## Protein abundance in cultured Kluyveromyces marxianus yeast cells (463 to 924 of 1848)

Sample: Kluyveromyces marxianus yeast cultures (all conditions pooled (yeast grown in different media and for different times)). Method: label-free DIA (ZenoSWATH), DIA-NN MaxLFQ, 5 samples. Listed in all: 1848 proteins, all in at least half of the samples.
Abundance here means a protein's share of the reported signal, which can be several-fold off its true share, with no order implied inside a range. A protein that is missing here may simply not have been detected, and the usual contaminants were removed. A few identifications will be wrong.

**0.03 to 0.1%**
symbol	accession	protein
ADE1	W0T4U6	SAICAR synthetase
ARC1	W0T5J7	GU4 nucleic-binding protein 1
ARO8	W0T517	Aromatic amino acid aminotransferase 1
ARP3	W0T8I3	Actin-related protein 3
ced-10	W0TAS1	Rho (Ras homology) family
CMK2	W0TA26	Calcium/calmodulin-dependent protein kinase II
DCS1	W0TBK7	Uncharacterized protein
DED81	W0T5F9	Asparaginyl-tRNA synthetase
DNAJB13	W0T5P8	Protein SIS1
ECM16	W0TB97	Probable ATP-dependent RNA helicase DHR1
ERG10	W0THR7	Acetyl-CoA acetyltransferase
ERG6	W0TAZ1	Sterol 24-C-methyltransferase
FUR1	W0T443	Uracil phosphoribosyltransferase
GIS2	W0T6N0	Zinc finger protein GIS2
GLR1	W0T8K0	Glutathione reductase
GRX2	W0T2N8	Glutaredoxin-1
HNT1	W0TI19	Hit family protein 1
HOM6	W0TAS9	Homoserine dehydrogenase
ILV6	W0T8S2	Acetohydroxy-acid synthase small subunit
IML2	W0T5Y9	Mitochondrial outer membrane protein IML2
INU1	W0T408	Inulinase
KLMA_10234	W0T4Y9	Glucan 1,3-beta-glucosidase
KLMA_10305	W0T2W9	Probable phosphoglycerate mutase YOR283W
KLMA_10578	W0T464	Uncharacterized protein YML108W
KLMA_10600	W0T3P0	Uncharacterized ABC transporter ATP-binding protein YDR061W
KLMA_30367	W0T7Q9	Uncharacterized protein YLR257W
KLMA_40144	W0TAV3	Ribosomal protein
KLMA_50082	W0TD40	S-formylglutathione hydrolase
KLMA_50481	W0TCI4	Uncharacterized protein YGR130C
KLMA_60054	W0TDC2	KNR4/SMI1 homolog
KLMA_60551	W0TDZ1	Uncharacterized protein YBR053C
KLMA_80085	W0THW6	Uncharacterized protein YOR021C
LAP4	W0T938	Vacuolar aminopeptidase 1
MMS2	W0THP2	Ubiquitin-conjugating enzyme variant MMS2
MTC1	W0TCH4	UPF0615 protein YJL123C
NIP1	W0TFT2	Eukaryotic translation initiation factor 3 subunit C
Nqo2	W0T4C9	Ribosyldihydronicotinamide dehydrogenase [quinone]
OLA1	W0T651	Obg-like ATPase 1
PGA3	W0TFF3	NADH-cytochrome b5 reductase
QRI1	W0T8F2	UDP-N-acetylglucosamine pyrophosphorylase
RKI1	W0TFW7	D-ribose-5-phosphate ketol-isomerase
RLI1	W0T9V1	Translation initiation factor RLI1
RPL22A	W0T7C8	60S ribosomal protein L22-A
RPN2	W0T9P5	26S proteasome regulatory subunit RPN2
RPN9	W0TC77	26S proteasome regulatory subunit RPN9
RPS10A	W0TBD1	40S ribosomal protein S10-A
RPT4	W0TAB9	26S protease subunit RPT4
RVB2	W0TG63	RuvB-like helicase
SEC24	W0TI26	Protein transport protein SEC24
SEC4	W0T730	Ras-related protein SEC4
SRP54	W0T6C1	Signal recognition particle 54 kDa protein
SSO1	W0TGW5	Protein SSO2
STH1	W0TER7	Nuclear protein STH1/NPS1
TCB1	W0TFV3	Tricalbin-1
TCP1	W0TBH2	CCT-alpha
THO1	W0TF91	Protein THO1
URA7	W0TIH4	CTP synthase
VPS4	W0TEQ1	Vacuolar protein sorting-associated protein 4
YIM1	W0TA66	Uncharacterized protein YMR152W

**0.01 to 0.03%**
gene name	protein id	name
ACO2a	W0T2Z0	Aconitate hydratase, mitochondrial
Acot10	W0T7T0	Acyl-coenzyme A thioesterase 10
ADE8	W0T966	5'-phosphoribosylglycinamide transformylase
adh	W0TC93	Alcohol dehydrogenase
ADK2	W0T7I7	GTP:AMP phosphotransferase, mitochondrial
AFG3	W0TGF9	Mitochondrial respiratory chain complexes assembly protein AFG3
AHA1	W0TCL3	Hsp90 co-chaperone AHA1
AIM18	W0TEI9	Altered inheritance of mitochondria protein 18, mitochondrial
AIM3	W0TGU1	Uncharacterized protein YBR108W
AIM37	W0THJ4	Uncharacterized protein YNL100W
AIM41	W0T6L5	Altered inheritance of mitochondria protein 41
AIM9	W0T9Y7	Altered inheritance of mitochondria protein 9, mitochondrial
ALD2	W0T8I5	Aldehyde dehydrogenase
ALDH22A1	W0TA74	Putative aldehyde dehydrogenase-like protein YHR039C
ALE1	W0TAY5	Acyltransferase for lyso-phosphatidylethanolamine
ALO1	W0TIY0	D-arabinono-1,4-lactone oxidase
AO-I	W0TEW3	Amine oxidase
AOS1	W0T5R8	DNA damage tolerance protein RHC31
APL2	W0T722	AP complex subunit beta
APT1	W0TCS1	Adenine phosphoribosyltransferase
ARB1	W0T8M2	ABC transporter ATP-binding protein ARB1
ARC35	W0T5H0	Arp2/3 complex 34 kDa subunit
ARG8	W0TIQ0	Acetylornithine aminotransferase, mitochondrial
ARX1	W0T740	Probable metalloprotease ARX1
ATG8	W0THY6	Autophagy-related protein 8
AYR1	W0TFL8	NADPH-dependent 1-acyldihydroxyacetone phosphate reductase
BBC1	W0T8U7	Myosin tail region-interacting protein MTI1
BDF1	W0TEF7	Bromodomain-containing factor 1
BGL2	W0TI51	Glucan 1
BNA3	W0TD28	Probable kynurenine--oxoglutarate transaminase BNA3
BRE1	W0TBT0	E3 ubiquitin protein ligase
BUD17	W0TCI5	Pyridoxal kinase
CAF20	W0T775	Cap-associated protein CAF20
cal1	W0TAJ4	Calnexin homolog
CAM1	W0THT7	Putative elongation factor 1 gamma homolog
CBC1	W0T9K6	Nuclear cap-binding protein complex subunit 1
CBC2	W0TBY5	Nuclear cap-binding protein subunit 2
CBF5	W0T813	H/ACA ribonucleoprotein complex subunit CBF5
CBR1	W0T9S4	NADH-cytochrome b5 reductase
CCT3	W0T9M6	T-complex protein 1 subunit gamma
CCT4	W0TDW4	T-complex protein 1 subunit delta
CCT5	W0TB91	CCT-epsilon
CCT7	W0TB30	T-complex protein 1 subunit eta
CDC11	W0T7F8	Cell division control protein 11
CDC21	W0T5E0	Thymidylate synthase
CDC39	W0TB56	General negative regulator of transcription subunit 1
CEG1	W0TC17	mRNA-capping enzyme subunit alpha
CFL1	W0TFX3	Probable ferric reductase transmembrane component
CFT2	W0T7P2	Cleavage and polyadenylation specificity factor subunit 2
CIC1	W0TA30	Proteasome-interacting protein CIC1
CKA2	W0T7F6	Casein kinase II subunit alpha
CKI1	W0TEA1	Choline kinase
CLP1	W0T9L4	mRNA cleavage and polyadenylation factor CLP1
CMP2	W0TDG5	Serine/threonine-protein phosphatase
COQ6	W0T2F2	Ubiquinone biosynthesis monooxygenase COQ6, mitochondrial
COX13	W0T557	Cytochrome c oxidase subunit
COX4	W0TA28	Cytochrome c oxidase subunit 4
COY1	W0T3M2	Protein CASP
CPR5	W0TCA0	Peptidyl-prolyl cis-trans isomerase
CPR6	W0TDW0	Peptidyl-prolyl cis-trans isomerase D
CRH1	W0TC08	Glycosidase
CSR1	W0TE62	Phosphatidylinositol transfer protein CSR1
CTR9	W0TAF9	RNA polymerase-associated protein CTR9
CUE5	W0T7D5	Ubiquitin-binding protein CUE5
CYC3	W0TK60	Holocytochrome c-type synthase
CYC8	W0THQ9	General transcriptional corepressor CYC8
cyp524A1	W0TF60	Cytochrome P450 61
CYS3	W0T5D8	Cystathionine gamma-lyase
CYT1	W0T7G1	Cytochrome c1
DAP2	W0T6U8	Dipeptidyl aminopeptidase B
DEF1	W0THL8	RNA polymerase II degradation factor 1
DHH1	W0TGZ2	ATP-dependent RNA helicase DHH1
DID2	W0T9F5	Vacuolar protein-sorting-associated protein 46
DIF1	W0TCU0	Damage-regulated import facilitator 1
DOG2	W0T9G4	2-deoxyglucose-6-phosphate phosphatase 2
EFM1	W0TKM9	Uncharacterized protein YHL039W
EFM4	W0TF82	Protein-lysine N-methyltransferase EFM4
EIS1	W0TG05	Uncharacterized protein YMR031C
ENT2	W0TEM9	Epsin-2
ENT3	W0TBS5	Epsin-3
ERG13	W0TFZ8	3-hydroxy-3-methylglutaryl coenzyme A synthase
ERG8	W0T3G4	Phosphomevalonate kinase
ERG9	W0T6X1	FPP:FPP farnesyltransferase
ERV46	W0TI96	ER-derived vesicles protein ERV46
ESS1	W0TGZ8	Peptidyl-prolyl cis-trans isomerase
ETR1	W0TD46	Probable trans-2-enoyl-CoA reductase
EXO70	W0T9J1	Exocyst complex protein EXO70
FCY1	W0TGY4	Cytosine deaminase
FCY2	W0T5X9	Purine-cytosine permease FCY2
FMN1	W0T9X0	Flavin mononucleotide kinase 1
FMP21	W0TAQ5	Succinate dehydrogenase assembly factor 4, mitochondrial
FOL1	W0T3X7	Folic acid synthesis protein fol1
FPR3	W0TBS0	FK506-binding protein
FRA1	W0TBC1	Putative Xaa-Pro aminopeptidase
FRE4	W0T6P2	Ferric reductase transmembrane component 4
FSF1	W0TBP4	Sidoreflexin
FUN12	W0TFA6	Eukaryotic translation initiation factor 5B
gabD	W0T9G3	Succinate-semialdehyde dehydrogenase
GAS1	W0TI55	1,3-beta-glucanosyltransferase
GAS3	W0T2Y2	1,3-beta-glucanosyltransferase
GCN1	W0T7Q3	Translational activator GCN1
GCN20	W0T5R3	Protein GCN20
GCS1	W0TC71	ADP-ribosylation factor GTPase-activating protein GCS1
GDB1	W0TCG5	4-alpha-glucanotransferase
GDH2	W0T6D8	NAD-specific glutamate dehydrogenase
GEA2	W0T6E5	ARF guanine-nucleotide exchange factor 2
GGA2	W0T792	ADP-ribosylation factor-binding protein GGA2
GGC1	W0T943	Putative mitochondrial carrier protein YHM1/SHM1
GIM3	W0TF66	Prefoldin subunit 4
GLC7	W0T748	Serine/threonine-protein phosphatase
GLO3	W0TF61	ADP-ribosylation factor GTPase-activating protein GLO3
GLY1	W0T828	Low specificity L-threonine aldolase
GNA1	W0T8T2	Glucosamine 6-phosphate N-acetyltransferase
GPM3	W0T6W0	Phosphoglycerate mutase 3
GSH1	W0TBI3	Glutamate--cysteine ligase
GSH2	W0T717	Glutathione synthetase
GYP7	W0TC86	GTPase-activating protein GYP7
HAM1	W0T6V3	Inosine triphosphate pyrophosphatase
HARS	W0TF43	Histidine--tRNA ligase
HEK2	W0TJ61	KH domain-containing protein YBL032W
HEM13	W0TDD9	Coproporphyrinogen oxidase
HEM3	W0TAL0	Hydroxymethylbilane synthase
HIS1	W0T9R9	ATP phosphoribosyltransferase
HMG1	W0TEE1	3-hydroxy-3-methylglutaryl coenzyme A reductase
HOG1	W0TDK3	Mitogen-activated protein kinase
HPC2	W0T502	Cylicin-2
HPT1	W0T541	Hypoxanthine-guanine phosphoribosyltransferase
HSP78	W0TCP1	Heat shock protein 78
IGO2	W0TE58	mRNA stability protein
IMD3	W0TCU5	Probable inosine-5'-monophosphate dehydrogenase IMD4
IMH1	W0TBX7	Golgin IMH1
INP53	W0TEM2	Phosphoinositide 5-phosphatase
IRC22	W0TDZ2	Uncharacterized protein YEL001C
ISD11	W0T7E6	Protein ISD11
ISN1	W0TA80	IMP-specific 5'-nucleotidase 1
IST2	W0TEX1	Uncharacterized protein
IXR1	W0TE19	HMGB-UBF_HMG-box containing protein
KAP123	W0TIN4	Importin subunit beta-4
KEL1	W0TDB4	Kelch repeat-containing protein 1
KGD1	W0TDY2	Oxoglutarate dehydrogenase (succinyl-transferring)
KHT2	W0TC80	Hexose transporter 2
KLMA_10137	W0T6N9	Cysteinyl-tRNA synthetase
KLMA_10238	W0T398	Protein HRI1
KLMA_10296	W0T4G0	UPF0676 protein C1494.01
KLMA_10435	W0T382	Prolyl-tRNA synthetase
KLMA_10613	W0T4A0	Uncharacterized protein KLLA0D02464g
KLMA_20194	W0T4V3	UPF0613 protein PB24D3.06c
KLMA_20377	W0T620	Putative carboxymethylenebutenolidase
KLMA_20382	W0T624	Dolichyl-diphosphooligosaccharide--protein glycosyltransferase subunit 2
KLMA_30150	W0T7Q8	Uncharacterized phosphatase YNL010W
KLMA_30189	W0TBL1	Uncharacterized protein YDR333C
KLMA_30337	W0T7M9	Mannosyl-oligosaccharide glucosidase
KLMA_30376	W0TA31	UPF0160 protein YER156C
KLMA_30456	W0TAB0	Protein translocation protein SEC63
KLMA_30488	W0T9Q5	UPF0674 endoplasmic reticulum membrane protein YNR021W
KLMA_30630	W0T948	Conserved hypothetical membrane protein
KLMA_40010	W0TD48	Uncharacterized protein YMR315W
KLMA_40047	W0TB76	Putative cysteine synthase
KLMA_40148	W0T963	Putative aryl-alcohol dehydrogenase YPL088W
KLMA_40192	W0TBL8	Translation machinery-associated protein 7
KLMA_40279	W0TBC5	37S ribosomal protein S35
KLMA_40496	W0TAT5	Pseudouridine-metabolizing bifunctional protein C1861.05
KLMA_50123	W0TAW7	Uncharacterized CDP-alcohol phosphatidyltransferase class-I family protein with HAD_like super family
KLMA_50448	W0TBS9	V0 assembly protein 1
KLMA_50610	W0TGM4	Adenylosuccinate synthetase
KLMA_60159	W0TDN0	UPF0659 protein YMR090W
KLMA_60222	W0TEL7	Uncharacterized aminotransferase C660.12c
KLMA_60467	W0TFA5	DUF1708 domain-containing protein
KLMA_70226	W0TIV3	Uncharacterized protein YMR178W
KLMA_70227	W0TFC3	UPF0368 protein YPL225W
KLMA_70278	W0TH29	Pyridoxamine 5'-phosphate oxidase homolog
KLMA_70438	W0THK2	Uncharacterized peptidase YFR006W
KLMA_80149	W0TGH6	Leukotriene A(4) hydrolase
KLMA_80256	W0TG01	Translationally-controlled tumor protein homolog
KLMA_80305	W0TIF4	DUF3074 domain-containing protein
KLMA_80406	W0TGE6	Uncharacterized trans-sulfuration enzyme YHR112C
KRI1	W0TCA5	Protein KRI1
KTR1	W0TI79	Alpha-1,2-mannosyltransferase
KTR3	W0T6F3	Probable mannosyltransferase KTR3
LCB2	W0T5Y3	Serine palmitoyltransferase 2
LEO1	W0T8C2	RNA polymerase-associated protein LEO1
LRO1	W0TG07	Phospholipid:diacylglycerol acyltransferase
LSM1	W0TGU7	U6 snRNA-associated Sm-like protein LSm1
MAS2	W0T561	Mitochondrial-processing peptidase subunit alpha
MCM3	W0T6C7	DNA helicase
MCM4	W0T964	DNA helicase
MDL1	W0T4G1	ATP-dependent permease MDL1
MEF1	W0TID5	Elongation factor G, mitochondrial
MET1	W0T805	Uroporphyrinogen-III C-methyltransferase
MET14	W0T7J3	Adenylyl-sulfate kinase
MET16	W0TIY9	3'-phosphoadenylylsulfate reductase
MET3	W0TFG9	Sulfate adenylyltransferase
MET5	W0TBW6	Sulfite reductase
MGR3	W0T8P3	Mitochondrial inner membrane i-AAA protease supercomplex subunit MGR3
MKS1	W0TBL0	Negative regulator of RAS-cAMP pathway
MLP1	W0TAE8	Protein MLP1
MNP1	W0T4D2	39S ribosomal protein L12
MPD2	W0TCP8	Protein disulfide isomerase MPD2
MRP4	W0T6W9	37S ribosomal protein MRP4
MRP8	W0THG9	Uncharacterized protein MRP8
MRPL13	W0T8G9	54S ribosomal protein L13
MRPL2	W0T753	54S ribosomal protein L2, mitochondrial
MRPL22	W0T821	54S ribosomal protein L22
MRPL40	W0TCC4	54S ribosomal protein L40
MRPL8	W0TF37	54S ribosomal protein L8
MRPS17	W0TC55	37S ribosomal protein S17
MRPS5	W0TH59	37S ribosomal protein S5
MSS116	W0TCS8	ATP-dependent RNA helicase MSS116
MUC1	W0TDC4	Flo11 super family
MVD1	W0T9D3	Diphosphomevalonate decarboxylase
MYO1	W0T9D1	Myosin-1
NAP1	W0TGU5	Nucleosome assembly protein
NCB2	W0T750	Negative cofactor 2 complex subunit beta
NCL1	W0TBH1	tRNA (Cytosine-5-)-methyltransferase NCL1
NDI1	W0T527	Rotenone-insensitive NADH-ubiquinone oxidoreductase
NEW1	W0TG71	[NU+] prion formation protein 1
NFS1	W0T5Q3	Cysteine desulfurase
NHP2	W0TAK1	Ribonucloprotein
NHP6	W0TFM6	Non-histone chromosomal protein 6
NIT3	W0TAW6	Probable hydrolase NIT3
NOG1	W0T5U4	Nucleolar GTP-binding protein 1
NOP10	W0TGA1	H/ACA ribonucleoprotein complex subunit NOP10
NOP2	W0TI38	Putative ribosomal RNA methyltransferase Nop2
NOP58	W0T6U3	Nucleolar protein 58
NTA1	W0T982	Protein N-terminal amidase
NUP57	W0TH44	Nucleoporin NUP57
NYV1	W0TBI0	Vacuolar v-SNARE NYV1
OST1	W0T4N6	Dolichyl-diphosphooligosaccharide--protein glycosyltransferase subunit 1
OXP1	W0T8T1	Uncharacterized protein YKL215C
PAN1	W0TBK5	Actin cytoskeleton-regulatory complex protein PAN1
PAN3	W0T9T9	PAN2-PAN3 deadenylation complex subunit PAN3
PAN6	W0TGN7	Pantoate--beta-alanine ligase
PAT1	W0TC46	DNA topoisomerase 2-associated protein PAT1
PDH1	W0THL5	Probable 2-methylcitrate dehydratase
PDR12	W0T9C6	ATP-dependent permease PDR12
PDX1	W0THU7	Pyruvate dehydrogenase complex protein X component
PDX3	W0TBW9	Pyridoxal 5'-phosphate synthase
pheS	W0TEW5	Phenylalanyl-tRNA synthetase
PHO85	W0TF29	Negative regulator of the PHO system
PIM1	W0T609	Lon protease homolog, mitochondrial
PLB	W0T2S9	Lysophospholipase
PMT1	W0T6R7	Dolichyl-phosphate-mannose--protein mannosyltransferase
PNP1	W0TEM5	Purine nucleoside phosphorylase
POB3	W0TDE7	FACT complex subunit POB3
PPH21	W0TEM0	Serine/threonine-protein phosphatase
PPT1	W0TH34	Serine/threonine-protein phosphatase
PRE3	W0T582	Proteasome endopeptidase complex
PRE5	W0T7P8	Proteasome component PRE5
PRE6	W0TFL4	Proteasome component PRE6
PRO3	W0TED6	Pyrroline-5-carboxylate reductase
PRS3	W0TFK5	Ribose-phosphate diphosphokinase
PRS5	W0T453	Ribose-phosphate diphosphokinase
PSE1	W0TK18	Importin subunit beta-3
PTK2	W0TDK5	Serine/threonine-protein kinase PTK2
PUP1	W0TCX1	Proteasome endopeptidase complex
PUP2	W0TED2	Proteasome component PUP2
RAG1	W0TBK0	Low-affinity glucose transporter
RAG8	W0TEC5	Casein kinase I homolog RAG8
RAP1	W0TDV2	DNA-binding protein RAP1
RBG2	W0T7A1	Uncharacterized GTP-binding protein YGR173W
RDL2	W0T3F3	Putative thiosulfate sulfurtransferase FMP31
REB1	W0TDY4	DNA-binding protein REB1
RET3	W0TE34	Coatomer subunit zeta
RFA1	W0T4T9	Replication protein A subunit
RFC3	W0TFV1	Replication factor C subunit 3
RGD2	W0TE18	Rho-GTPase-activating protein RGD2
RGI1	W0TGT0	Uncharacterized protein YIL057C
RHO2	W0TK32	GTP-binding protein RHO2
RHO3	W0TJZ4	GTP-binding protein RHO3
RMT2	W0T6H6	Arginine N-methyltransferase 2
RNR1	W0TG25	Ribonucleoside-diphosphate reductase
ROT1	W0T7W2	Protein ROT1
RPA190	W0TDS4	DNA-directed RNA polymerase subunit
RPB1	W0TFI3	DNA-directed RNA polymerase subunit
RPB2	W0TDG9	DNA-directed RNA polymerase subunit beta
RPB7	W0T2W5	DNA-directed RNA polymerase II subunit RPB7
RPC40	W0TCD9	DNA-directed RNA polymerases I and III subunit RPAC1
RPD3	W0T8D7	Histone deacetylase
RpL37a	W0T2R5	Ribosomal_L37e super family
RPL9B	W0TFJ9	60S ribosomal protein L9-B
rplF	W0TGX6	54S ribosomal protein L6
rplO	W0TG22	54S ribosomal protein L10
RPN1	W0T4K6	26S proteasome regulatory subunit RPN1
RPN11	W0TGV1	26S proteasome regulatory subunit RPN11
RPN13	W0T5B4	26S proteasome regulatory subunit RPN13
RPN3	W0TFX9	26S proteasome regulatory subunit RPN3
RPN5	W0TEL2	26S proteasome regulatory subunit RPN5
RPN7	W0TBP8	26S proteasome regulatory subunit RPN7
RPS22	W0TDN9	40S ribosomal protein S22
RPS24B	W0TEA5	40S ribosomal protein S24
RPS8B	W0TIL9	40S ribosomal protein S8
RPT3	W0T4F3	26S protease regulatory subunit 6B homolog
RPT6	W0TB23	26S protease regulatory subunit 8 homolog
RRF1	W0T7X0	Ribosome-recycling factor, mitochondrial
RRP5	W0TC11	rRNA biogenesis protein RRP5
RSC6	W0T8P4	Transcription regulatory protein SNF12
RSM19	W0T639	37S ribosomal protein S19
RSM28	W0TIB8	37S ribosomal protein RSM28
RSP5	W0TFW8	E3 ubiquitin-protein ligase
RTF1	W0TB17	RNA polymerase-associated protein RTF1
RTG2	W0THU3	Retrograde regulation protein 2
RVB1	W0TDS6	RuvB-like helicase
SAM4	W0THT3	Homocysteine S-methyltransferase 2
SBH1	W0THU9	Protein transport protein Sec61 subunit beta
SCL1	W0TDE0	Proteasome component C7-alpha
SCW4	W0TA48	Probable family 17 glucosidase SCW10
SDH1	W0TA03	Succinate dehydrogenase [ubiquinone] flavoprotein subunit, mitochondrial
SEC13	W0TG96	Protein transport protein SEC13
SEC16	W0T6I7	Protein transport protein sec16
SEC18	W0TAN3	Vesicular-fusion protein SEC18
SEC21	W0TGP9	Coatomer subunit gamma
SEC22	W0T9A4	Protein transport protein SEC22
SEC26	W0TCJ9	Coatomer subunit beta
SEC31	W0TI65	Protein transport protein SEC31
SEC66	W0T5W0	Translocation protein SEC66
SER1	W0T2P5	Phosphoserine transaminase
SFC1	W0THF0	Succinate/fumarate mitochondrial transporter
SGN1	W0TCA4	Nuclear localization sequence-binding protein
SHP1	W0TG81	UBX domain-containing protein 1
SIN3	W0T734	Transcriptional regulatory protein SIN3
SKI2	W0TA33	Antiviral helicase SKI2
SKP1	W0TH13	E3 ubiquitin ligase complex SCF subunit
SLA2	W0T3Z0	ANTH_AP180_CALM
SLC1	W0TDL8	1-acyl-sn-glycerol-3-phosphate acyltransferase
SLM4	W0T756	Protein SLM4
SLT2	W0TGH5	Mitogen-activated protein kinase
SMC3	W0T8R5	Structural maintenance of chromosomes protein
SNO3	W0TB33	Glutaminase
SOD2	W0T871	Superoxide dismutase
SOL1	W0TF97	6-phosphogluconolactonase-like protein
SOL3	W0T4I6	6-phosphogluconolactonase-like protein
SPT16	W0T6P0	FACT complex subunit
SPT5	W0TB24	Transcription elongation factor SPT5
SPT6	W0TES5	Transcription elongation factor Spt6
SRC1	W0TAZ4	Src1p
SRM1	W0T650	Regulator of chromosome condensation
SRO9	W0T4C5	RNA-binding protein SRO9
SRP72	W0TEN1	Signal recognition particle subunit SRP72
SRV2	W0T7W9	Adenylyl cyclase-associated protein
SSP120	W0T9H6	Protein SSP120
SSQ1	W0TD19	Heat shock protein SSQ1
STB3	W0TC03	Protein STB3
STE23	W0TEY8	A-factor-processing enzyme
STR2	W0TEK2	Cystathionine gamma-synthase
STT3	W0T9E3	Dolichyl-diphosphooligosaccharide--protein glycotransferase
SUB1	W0TAC1	RNA polymerase II transcriptional coactivator SUB1
SUP35	W0TEE8	Eukaryotic peptide chain release factor GTP-binding subunit
SUP45	W0TC52	Eukaryotic peptide chain release factor subunit 1
TAE1	W0TCH7	Methyltransferase-like protein YBR261C
TAF10	W0TGD2	Transcription initiation factor TFIID subunit 10
TAF14	W0T877	Transcription initiation factor TFIID subunit 14
TAF6	W0T6K1	Transcription initiation factor TFIID subunit 6
TDA10	W0TF04	Uncharacterized kinase YGR205W
TIF11	W0T649	Eukaryotic translation initiation factor 4C
TIF45	W0TI07	Eukaryotic translation initiation factor 4E
TIF4632	W0TDC9	Eukaryotic initiation factor 4F subunit p150
TIM10	W0TH68	Mitochondrial import inner membrane translocase subunit TIM10
TIM44	W0TG83	Mitochondrial import inner membrane translocase subunit TIM44
TIM9	W0T8F0	Mitochondrial import inner membrane translocase subunit TIM9
TMA22	W0TDS7	Translation machinery-associated protein 22
TOM70	W0THE8	Mitochondrial import receptor subunit TOM70
TOP2	W0THH3	DNA topoisomerase 2
TPD3	W0T5E5	Protein phosphatase PP2A regulatory subunit A
TRM5	W0TF07	tRNA (guanine(37)-N1)-methyltransferase
TRP2	W0TGZ5	Anthranilate synthase
TRR1	W0T8A7	Thioredoxin reductase
TSR4	W0T3H0	Uncharacterized protein YOL022C
TWF1	W0TFA7	Twinfilin-1
UBC1	W0TD56	E2 ubiquitin-conjugating enzyme
UBC7	W0TE81	Ubiquitin-conjugating enzyme E2-18 kDa
UBP14	W0TAR9	Ubiquitin carboxyl-terminal hydrolase
UBP15	W0TFU7	Ubiquitinyl hydrolase 1
UBP3	W0T5J9	Ubiquitin carboxyl-terminal hydrolase
UBP6	W0T519	Ubiquitin carboxyl-terminal hydrolase
UFD2	W0TI60	Ubiquitin conjugation factor E4
URA3	W0T5N9	Orotidine 5'-phosphate decarboxylase
URE2	W0TDW6	Protein URE2
UTH1	W0TGU0	Protein UTH1
UTR4	W0T423	Enolase-phosphatase E1
VAC8	W0T440	Vacuolar protein 8
VHT1	W0TBC2	Vitamin H transporter
VIP1	W0TA84	Inositol hexakisphosphate and diphosphoinositol-pentakisphosphate kinase
VMA10	W0T8G5	V-type proton ATPase subunit G
VMA8	W0T976	V-type proton ATPase subunit D
VPS20	W0T548	Vacuolar protein sorting-associated protein 20
VPS35	W0TD09	Vacuolar protein sorting-associated protein 35
VPS70	W0TCK0	Vacuolar protein sorting-associated protein 70
VPS74	W0TAD8	Vacuolar protein sorting-associated protein 74
VTC4	W0TDZ7	Vacuolar transporter chaperone 4
VTS1	W0T8D9	RNA-binding protein VTS1
XRN1	W0TBB5	5'-3' exoribonuclease 1
YBT1	W0TIS3	ATP-dependent bile acid permease
YCK3	W0TGQ6	Casein kinase I homolog 3
YHB1	W0TB73	Nitric oxide dioxygenase
YHM2	W0T581	Mitochondrial DNA replication protein YHM2
YKE2	W0TBF5	Prefoldin subunit 6
YKT6	W0T823	Synaptobrevin homolog YKT6
YME1	W0TF56	Protein YME1
YML6	W0TAD4	54S ribosomal protein YmL6
YPT1	W0TE41	GTP-binding protein YPT1
YPT7	W0TG78	GTP-binding protein YPT7
YRB2	W0TGS5	Ran-specific GTPase-activating protein 2
ZUO1	W0TFS8	Zuotin